== RAN guanine nucleotide release factor (RANGRF) in Sus scrofa [A0A287AY47] ==

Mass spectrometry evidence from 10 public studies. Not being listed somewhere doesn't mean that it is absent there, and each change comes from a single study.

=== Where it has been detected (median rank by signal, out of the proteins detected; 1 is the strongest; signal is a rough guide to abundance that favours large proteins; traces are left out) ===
sperm [no. 330 of 1800 (1 study)]
sperm [no. 330 of 1700 (1 study)]
fermented sausage (Sus scrofa with Lactococcus lactis) [no. 1000 of 1900 (1 study)]
heart left ventricle [no. 2000 of 3500 (1 study)]
pancreatic ductal organoids [no. 3100 of 8300 (1 study)]
skeletal muscle [no. 1900 of 3000 (1 study)]
liver [no. 2700 of 5600 (1 study)]
left atrium [no. 2900 of 5200 (1 study)]
pancreas [no. 3600 of 6900 (1 study)]
longissimus dorsi muscle [no. 3100 of 5100 (1 study)]
right ventricle [no. 3200 of 5000 (1 study)]
left ventricle [no. 3200 of 5000 (1 study)]
right atrium [no. 3400 of 5200 (1 study)]

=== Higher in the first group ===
longissimus dorsi muscle of large-body Lijiang pigs | 6 months vs 0 months old, large-body Lijiang pigs | 2.1× (n=3)
longissimus dorsi muscle of small-body Lijiang pigs | 6 months vs 0 months old, small-body Lijiang pigs | 1.9× (n=3)

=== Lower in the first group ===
skeletal muscle (tibialis cranialis) of 3.5-month-old pigs | Duchenne muscular dystrophy model (DMD exon 52 deletion) vs wild type | 2.1× (n=3)